# Escherichia coli Bifunctional uridylyltransferase/uridylyl-removing enzyme (glnD) [P27249]

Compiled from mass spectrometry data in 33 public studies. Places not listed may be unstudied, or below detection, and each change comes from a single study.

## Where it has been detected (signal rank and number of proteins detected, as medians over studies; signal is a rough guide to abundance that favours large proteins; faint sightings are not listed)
- cultured cells (Escherichia coli with Escherichia virus T7)  rank 930 of 2700 (1 study)
- biofilm  rank 1100 of 2400 (1 study)
- cultured cells  rank 1200 of 2100 (27 studies, middle half 860 to 1300)

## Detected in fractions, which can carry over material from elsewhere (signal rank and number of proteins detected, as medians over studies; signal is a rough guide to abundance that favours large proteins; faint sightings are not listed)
- cultured cells, protein aggregates  rank 130 of 2400 (1 study)
- cultured cells, membrane vesicles, gradient fraction 10  rank 290 of 1100 (1 study)
- cultured cells, membrane vesicles  rank 370 of 1500 (1 study)
- cultured cells, membrane vesicles, gradient fraction 8  rank 450 of 2000 (1 study)
- cultured cells, membrane vesicles, gradient fraction 11  rank 460 of 1900 (1 study)
- cultured cells, membrane vesicles, gradient fraction 7  rank 480 of 2000 (1 study)
- cultured cells, membrane vesicles, gradient fraction 4  rank 530 of 2000 (1 study)
- cultured cells, membrane vesicles, gradient fraction 6  rank 530 of 2000 (1 study)
- cultured cells, membranes  rank 540 of 2000 (1 study)
- cultured cells, membrane vesicles, gradient fraction 3  rank 480 of 1600 (1 study)
- cultured cells, membrane vesicles, gradient fraction 5  rank 540 of 2000 (1 study)

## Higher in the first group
- fur deletion vs wild type, anaerobic growth — uropathogenic Escherichia coli CFT073 cells grown in MOPS glucose minimal medium — 1.6× (n=3)
- fur deletion vs wild type, anaerobic growth — Escherichia coli K-12 MG1655 cells grown in MOPS glucose minimal medium — 1.6× (n=3)
- sdsR deletion vs wild type — Escherichia coli K-12 MG1655 cells grown in Gutnick minimal medium and nitrogen-starved for 24 h — 1.4× (n=3)
- 2,2'-dipyridyl (iron chelation) vs no chelator, in tusA deletion — Escherichia coli BW25113 cells grown anaerobically in LB with nitrate — 1.6× (n=3)
- stationary phase (22 h) vs exponential phase (3 h) — Escherichia coli BLR(DE3) cells grown in Luria Bertani broth — 5.6× (n=5)

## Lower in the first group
- 90 min outgrowth vs stationary phase (0 min) — Escherichia coli K-12 cells growing in LB — 3× (n=2)
- corramycin (0.125x MIC) vs DMSO — Escherichia coli ATCC 25922 cells grown in LB to early stationary phase — 1.8× (n=4)

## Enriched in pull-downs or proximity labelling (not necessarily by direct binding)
- DXPS pull-down vs blank control — pull-downs from Escherichia coli MG1655 lysate with His-tag immobilized DXPS — 2.2× (n=3, technical repeats)